## Alpha-actinin-3 (ACTN3) in Bos taurus [Q0III9]

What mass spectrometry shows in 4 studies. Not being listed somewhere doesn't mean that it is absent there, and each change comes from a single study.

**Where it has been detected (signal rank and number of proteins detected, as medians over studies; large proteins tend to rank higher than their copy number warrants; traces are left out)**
- longissimus thoracis muscle; no. 15 of 600 (1 study)
- skeletal muscle; no. 20 of 580 (2 studies, 13 to 27)
- myoblasts; no. 1000 of 4800 (1 study)

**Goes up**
- conventional differentiation medium vs undifferentiated myoblasts in myoblast medium, in primary bovine myoblast lines derived from skeletal muscle and expanded in culture: 3x (n=2)